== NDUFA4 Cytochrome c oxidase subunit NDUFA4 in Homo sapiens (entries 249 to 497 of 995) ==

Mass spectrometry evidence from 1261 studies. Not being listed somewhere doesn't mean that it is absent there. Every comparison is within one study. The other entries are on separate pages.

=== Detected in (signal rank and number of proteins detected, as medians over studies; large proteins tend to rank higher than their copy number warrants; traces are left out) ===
* urinary bladder — #970 of 4600 (1 study)
* hESC-derived organoids — #1200 of 7200 (1 study)
* colon — #950 of 4300 (7 studies, 540 to 2900)
* pancreatic cancer cells — #1100 of 6300 (3 studies, 1000 to 3000)
* HK-2 cells (Homo sapiens with Severe acute respiratory syndrome coronavirus 2) — #960 of 4300 (1 study)
* esophageal epithelium — #730 of 2500 (1 study)
* HGEK-16 gingival keratinocytes (Homo sapiens with Aggregatibacter aphrophilus with Aggregatibacter actinomycetemcomitans) — #840 of 3300 (1 study)
* MDA-MB-415 cells — #930 of 4000 (1 study)
* CD8+ T cell clones — #780 of 2800 (1 study)
* RH36 cells — #960 of 4300 (1 study)
* blood outgrowth endothelial cells — #1300 of 8300 (1 study)
* conventional CD4+ T cells — #810 of 3000 (1 study)
* HL-60 cells — #1000 of 4600 (6 studies, 160 to 3300)
* LS180 cells — #1500 of 11000 (1 study)
* femoral artery — #900 of 3600 (1 study)
* H292 cells — #610 of 1700 (1 study)
* PC-3 cells — #1200 of 6600 (8 studies, middle half 860 to 1700)
* placental villi (Homo sapiens with Zika virus) — #850 of 3200 (1 study)
* thyroid gland — #950 of 4000 (3 studies, 790 to 1100)
* peripheral blood leukocytes — #960 of 4100 (1 study)
* SH-SY5Y cells — #1300 of 7500 (13 studies, middle half 1200 to 1600)
* SW620 cells — #1200 of 6500 (5 studies, 820 to 2300)
* NB1 cells — #1400 of 8300 (2 studies, 900 to 1900)
* hepatic stellate cells — #1200 of 6400 (1 study)
* pancreas — #1000 of 4400 (4 studies, 730 to 1000)
* lung — #1100 of 5300 (6 studies, 600 to 3300)
* triple-negative breast cancer cells — #730 of 2300 (1 study)
* breast — #1200 of 5900 (3 studies, 810 to 2500)
* SK-MEL-147 cells — #1400 of 8000 (1 study)
* SW480 cells — #1300 of 6900 (7 studies, 300 to 2500)
* olfactory bulb — #860 of 3000 (2 studies, 320 to 1400)
* HCT116 cells — #1200 of 5600 (30 studies, middle half 880 to 1600)
* fibroblasts — #1200 of 5700 (6 studies, 550 to 5000)
* UMRC-2 cells — #760 of 2400 (1 study)
* honeycomb cyst airway — #930 of 3500 (1 study)
* SD-1 cells — #1200 of 5700 (1 study)
* HGEK-16 gingival keratinocytes (Homo sapiens with Aggregatibacter aphrophilus) — #910 of 3300 (1 study)
* epithelial cells — #840 of 2900 (1 study)
* craniopharyngioma — #950 of 3600 (1 study)
* DKFZ-BT40 cells — #1200 of 5600 (1 study)
* CHLA-266 cells — #830 of 2700 (1 study)
* skin mast cells — #860 of 2900 (1 study)
* subcutaneous adipose tissue — #880 of 3100 (4 studies, 720 to 1000)
* pancreatic islets — #1100 of 4700 (3 studies, 910 to 1300)
* placental villi — #910 of 3200 (1 study)
* VCaP cells — #1300 of 6300 (2 studies, 400 to 2200)
* memory T cells — #1200 of 5500 (1 study)
* HGEK-16 gingival keratinocytes — #900 of 3100 (1 study)
* HGEK-16 gingival keratinocytes (Homo sapiens with Aggregatibacter actinomycetemcomitans) — #930 of 3300 (1 study)
* NCI-H1975 cells — #1400 of 7900 (1 study)
* skeletal muscle myotubes — #970 of 3600 (1 study)
* AC16 cells (Homo sapiens with Severe acute respiratory syndrome coronavirus 2) — #1100 of 4400 (1 study)
* blood — #950 of 3400 (1 study)
* skin fibroblasts — #1100 of 4400 (7 studies, 770 to 2200)
* carotid atherosclerotic plaque — #1100 of 4400 (1 study)
* glomerulus — #890 of 2900 (2 studies, 670 to 1100)
* medulla oblongata — #890 of 2900 (1 study)
* Huh7 cells (Homo sapiens with SARS coronavirus) — #1300 of 6500 (1 study)
* Jurkat cells — #1300 of 6500 (14 studies, middle half 1000 to 1400)
* GAMG cells — #1400 of 7000 (2 studies, 760 to 2000)
* iPSC-derived neuronal cells — #1400 of 7600 (1 study)
* MM.1S cells — #1200 of 5600 (8 studies, middle half 960 to 1500)
* dermal microvascular endothelial cells — #1400 of 6700 (2 studies, 1100 to 1600)
* naive T cells — #1200 of 5400 (1 study)
* adrenal medulla — #820 of 2400 (1 study)
* NT2 cells — #1300 of 6100 (2 studies, 1100 to 1500)
* stem cell-derived cerebral organoids — #1300 of 5600 (1 study)
* intracellular in epithelial cells (Pseudomonas aeruginosa with Homo sapiens) — #1100 of 4200 (1 study)
* MEG-01 cells — #1400 of 7300 (2 studies, 750 to 2100)
* HPNE cells — #1200 of 4900 (1 study)
* ileum — #1000 of 3500 (1 study)
* OCI-AML3 cells — #1100 of 4300 (3 studies, 750 to 1300)
* pancreatic ductal adenocarcinoma xenograft (Homo sapiens with Mus musculus) — #900 of 2800 (1 study)
* U-87 MG cells — #1200 of 5200 (4 studies, 590 to 1600)
* PEO1 cells — #1400 of 6300 (1 study)
* distal colon — #680 of 1600 (1 study)
* TT cells — #1500 of 8100 (1 study)
* KGN cells — #1100 of 4100 (3 studies, 860 to 1300)
* low-density neutrophils — #980 of 3200 (1 study)
* EGI-1 cells — #1300 of 5800 (1 study)
* SIG-M5 cells — #1300 of 5800 (1 study)
* HFE145 cells — #840 of 2400 (1 study)
* Panc-1 cells — #1400 of 6600 (5 studies, 590 to 2600)
* Huh7 cells (Homo sapiens with Zika virus) — #730 of 1800 (1 study)
* aortic endothelial cells — #1400 of 6100 (2 studies, 1100 to 1600)
* ascending colon — #820 of 2300 (1 study)
* DU145 cells — #1400 of 6200 (2 studies, 1300 to 1400)
* HT-29 cells — #1500 of 7100 (6 studies, 600 to 2900)
* exocrine pancreas parenchyma — #860 of 2500 (1 study)
* LS174T cells — #1200 of 4700 (2 studies, 920 to 1500)
* T-REx-293 cells — #1500 of 7100 (2 studies, 1000 to 1900)
* platelets — #1000 of 3500 (5 studies, 570 to 2200)
* NT2-D1 cells — #1200 of 4800 (1 study)
* THP-1 cells — #1200 of 5000 (16 studies, middle half 900 to 1500)
* breast tumor — #1100 of 4100 (7 studies, 210 to 1500)
* Calu-3 cells (Homo sapiens with Severe acute respiratory syndrome coronavirus 2) — #1500 of 7400 (4 studies, 950 to 2600)
* SK-MEL-28 cells — #1500 of 7000 (2 studies, 1400 to 1500)
* HaCaT cells — #1100 of 3900 (7 studies, 300 to 2800)
* CD34+ bone marrow cells — #1100 of 4100 (1 study)
* proximal colon — #690 of 1600 (1 study)
* SET-2 cells — #1400 of 5900 (1 study)
* MUTZ-3 cells — #1100 of 4200 (1 study)
* THP-1 macrophages — #1300 of 5500 (7 studies, 670 to 2500)
* differentiated neurons — #1000 of 3200 (1 study)
* 22Rv1 cells — #1300 of 5100 (9 studies, middle half 790 to 2200)
* U1 cells (Homo sapiens with Human immunodeficiency virus 1) — #1400 of 6400 (1 study)
* Caco-2 cells — #1200 of 4400 (6 studies, 670 to 3000)
* endometrium — #1100 of 4000 (1 study)
* esophagus — #1400 of 5900 (2 studies, 1300 to 1500)
* HEK293T cells — #1300 of 5600 (39 studies, middle half 920 to 1800)
* aortic valve — #1100 of 3800 (1 study)
* adipose-derived stem cells — #990 of 3100 (1 study)
* Kasumi-1 cells — #1300 of 5200 (2 studies, 810 to 1800)
* hCMEC/D3 cells — #1300 of 5500 (2 studies, 750 to 1900)
* olfactory neuroepithelial cells — #980 of 2900 (1 study)
* Hep3B2.1-7 cells — #1500 of 6600 (1 study)
* NB4 cells — #1300 of 4900 (2 studies, 1200 to 1300)
* dermal lymphatic endothelial cells — #1200 of 4600 (1 study)
* coronary artery endothelial cells — #1200 of 4700 (3 studies, 1100 to 2400)
* iPSC-derived macrophages — #1300 of 5300 (3 studies, 1100 to 1500)
* osteoblasts — #1500 of 7100 (1 study)
* umbilical vein endothelial cells — #1300 of 5400 (5 studies, 810 to 2000)
* Flp-In 293 cells — #1600 of 7700 (1 study)
* left atrial appendage — #860 of 2200 (1 study)
* podocytes — #910 of 2400 (1 study)
* SNU-C5 cells — #1600 of 8000 (1 study)
* terminal ileum — #720 of 1500 (1 study)
* KG-1 cells — #1400 of 6000 (1 study)
* KYSE-270 cells — #1700 of 8300 (1 study)
* BT-474 cells — #1600 of 7700 (2 studies, 920 to 2300)
* HPAF-II cells — #970 of 2700 (3 studies, 560 to 1200)
* RD cells — #1600 of 7700 (2 studies)
* A375 cells — #1400 of 5900 (14 studies, middle half 960 to 1800)
* white matter — #830 of 2000 (6 studies, 430 to 2200)
* coronary artery smooth muscle cells — #1100 of 3600 (2 studies, 850 to 1400)
* induced regulatory T cells — #1100 of 3500 (1 study)
* GP2d cells — #1500 of 6200 (1 study)
* microglia — #1600 of 7200 (1 study)
* PL-21 cells — #1400 of 5700 (1 study)
* SF188 cells — #990 of 2800 (1 study)
* Ewing sarcoma xenograft tumors (Homo sapiens with Mus musculus) — #1400 of 5600 (1 study)
* induced pluripotent stem cells — #1500 of 6400 (18 studies, middle half 970 to 1800)
* liver spheroids — #1100 of 3700 (2 studies, 390 to 1900)
* tonsil — #1100 of 3600 (2 studies, 920 to 1300)
* KG-1a cells — #1500 of 6000 (1 study)
* KURAMOCHI cells — #1300 of 5100 (1 study)
* pancreatic tumor — #1300 of 5100 (4 studies, 480 to 1500)
* BT-549 cells — #1600 of 7000 (3 studies, 910 to 3000)
* naive B cells — #1100 of 3300 (2 studies, 710 to 1500)
* Huh7 cells (Homo sapiens with Poliovirus) — #800 of 1800 (1 study)
* granulosa cells — #1200 of 4000 (4 studies, 720 to 1700)
* low-grade serous ovarian carcinoma cell lines — #1400 of 5500 (1 study)
* SNU-C5 cells (Homo sapiens with Escherichia coli) — #1800 of 9100 (1 study)
* Tig120 fibroblasts — #1100 of 3500 (1 study)
* visceral adipose tissue — #840 of 1900 (2 studies, 660 to 1000)
* embryonic stem cells — #1600 of 7100 (6 studies, 860 to 3700)
* U2OS cells — #1400 of 5200 (18 studies, middle half 960 to 2000)
* colorectal tumor — #1200 of 4000 (5 studies, 760 to 2200)
* SKM-1 cells — #1500 of 6000 (1 study)
* colorectal cancer organoids — #1500 of 6300 (2 studies, 810 to 2200)
* neuroepithelial stem cells — #1100 of 3200 (1 study)
* THP-1 cells (Homo sapiens with Semliki Forest virus) — #1400 of 4900 (1 study)
* MIA PaCa-2 cells — #1400 of 5600 (10 studies, middle half 1000 to 2000)
* PLB-985 cells — #1500 of 5900 (1 study)
* blood neutrophils — #1200 of 3800 (9 studies, middle half 900 to 1600)
* umbilical cord blood — #910 of 2200 (1 study)
* KM12SM cells — #1600 of 6700 (1 study)
* bone marrow mesenchymal progenitor cells — #1100 of 3500 (1 study)
* synovial fibroblasts — #1200 of 4100 (2 studies, 980 to 1500)
* bronchial epithelial cells — #1200 of 3700 (1 study)
* AsPC-1 cells — #1600 of 6700 (1 study)
* ARPE-19 cells — #1600 of 6600 (2 studies, 1200 to 2000)
* RKO cells — #1600 of 6500 (6 studies, 530 to 2100)
* A549 cells (Homo sapiens with Influenza A virus) — #1600 of 7100 (4 studies, 500 to 2400)
* Huh7 cells (Homo sapiens with MERS coronavirus) — #1600 of 6900 (1 study)
* LGG275 astrocytoma cells — #1400 of 5300 (1 study)
* SK-N-BE(2) cells — #1600 of 6600 (2 studies, 220 to 3000)
* RS4;11 cells — #1500 of 5800 (1 study)
* giant cell tumor of bone cells — #1700 of 7000 (1 study)
* cervical squamous cell carcinoma cells — #1600 of 6300 (1 study)
* diffuse intrinsic pontine glioma cells — #1000 of 2600 (1 study)
* skin — #1100 of 3200 (6 studies, 810 to 1700)
* enteroids — #1600 of 6300 (1 study)
* epidermis of skin equivalent — #1200 of 3700 (1 study)
* trophectoderm-like cells — #1900 of 8600 (1 study)
* A549-hACE2 cells — #1700 of 6700 (1 study)
* RPE1 cells — #1400 of 4600 (3 studies, 1400 to 2400)
* semen — #860 of 1800 (1 study)
* Hs 578T cells — #1600 of 5800 (1 study)
* gingiva — #770 of 1400 (1 study)
* Burkitt lymphoma tumor — #1400 of 4900 (1 study)
* OCI-AML2 cells — #1500 of 5200 (2 studies, 1200 to 1800)
* SiHa cells (Homo sapiens with Human papillomavirus type 16) — #1300 of 3900 (1 study)
* HAP1 cells — #1700 of 7000 (12 studies, middle half 960 to 2200)
* HUVEC — #1800 of 7500 (4 studies, 1200 to 2200)
* U937 cells — #1600 of 5800 (5 studies, 1500 to 2400)
* HT-1080 cells — #1500 of 5000 (5 studies, 840 to 2600)
* OPM-2 cells — #1900 of 8100 (1 study)
* Expi293F cells — #1200 of 3400 (1 study)
* IGROV1 cells — #1500 of 5200 (1 study)
* dermal fibroblasts — #1600 of 5700 (9 studies, middle half 950 to 2400)
* pancreatic tumor epithelium — #1200 of 3200 (1 study)
* SK-HEP-1 cells — #1300 of 3600 (1 study)
* RPTEC/TERT1 cells — #1300 of 4000 (1 study)
* SUP-T1 cells — #1100 of 2700 (2 studies)
* iPSC-derived neural cells — #1900 of 8300 (1 study)
* KM12 cells — #1600 of 5500 (2 studies, 550 to 2600)
* A549-ACE2 cells (Homo sapiens with Severe acute respiratory syndrome coronavirus 2) — #1600 of 5700 (3 studies, 1600 to 3500)
* A549 cells (Homo sapiens with Severe acute respiratory syndrome coronavirus 2) — #1300 of 4100 (4 studies, 540 to 1700)
* A549-ACE2 cells — #1600 of 5700 (3 studies, 1500 to 3000)
* NCI-H1650 cells — #1200 of 3300 (1 study)
* HFF-1 cells (Homo sapiens with Monkeypox virus) — #1200 of 3000 (1 study)
* monocytes — #1200 of 3000 (3 studies, 730 to 1400)
* epiretinal membrane — #730 of 1200 (1 study)
* monocyte-derived macrophages — #1600 of 5700 (6 studies, 410 to 3200)
* colon mucosa — #1500 of 4600 (2 studies, 1400 to 1500)
* ChiPS4 cells — #1300 of 3900 (1 study)
* HMC3 cells — #2000 of 8100 (2 studies, 1200 to 2700)
* hepatic progenitor cells — #1300 of 3400 (1 study)
* iPSC-derived podocytes — #1300 of 3400 (1 study)
* premotor cortex — #1300 of 3700 (1 study)
* lung tumor — #1600 of 5100 (4 studies, 590 to 1900)
* fibroblastic foci — #1100 of 2700 (1 study)
* SeAx cells — #1300 of 3500 (1 study)
* organotypic epidermis — #1800 of 6700 (1 study)
* HSB-2 cells — #1300 of 3300 (1 study)
* embryoid bodies — #1900 of 7200 (1 study)
* CD8+ T cells — #920 of 1700 (2 studies, 800 to 1000)
* A673 cells — #1700 of 5900 (2 studies, 1700 to 1800)
* MDA-MB-231 cells — #1600 of 4900 (25 studies, middle half 1200 to 1900)
* OCI-AML5 cells — #1700 of 5900 (1 study)
* small airway — #1200 of 2600 (1 study)
* CD34+ hematopoietic stem/progenitor cells — #1900 of 7000 (1 study)
* melanoma — #1900 of 7300 (3 studies, 1100 to 4000)
* T2 cells — #1600 of 4700 (1 study)
* A549-ACE2 cells (Homo sapiens with Severe acute respiratory syndrome-related coronavirus) — #1700 of 5700 (1 study)
* iPSC-derived astrocytes (Homo sapiens with JC polyomavirus) — #2000 of 7600 (1 study)
* bone marrow reticulocytes — #960 of 1700 (1 study)
* LP-1 cells — #2100 of 8100 (1 study)
* MOLT-16 cells — #1300 of 3400 (1 study)
* glioblastoma stem cells — #1200 of 2900 (2 studies, 1000 to 1500)
* BT12 cells — #1100 of 2400 (1 study)
* MM6 cells — #1800 of 5900 (1 study)
* iPSC-derived myoblasts — #1800 of 5700 (1 study)
* DLD-1 cells — #1600 of 4600 (7 studies, 610 to 2300)
* activated CD4+ T cells — #1400 of 3400 (1 study)
* keratinocytes — #1500 of 4100 (4 studies, 1100 to 2300)
* THP-1 cells (Homo sapiens with Mycobacterium marinum) — #1300 of 3100 (1 study)
* melanoma tumor — #1200 of 2700 (1 study)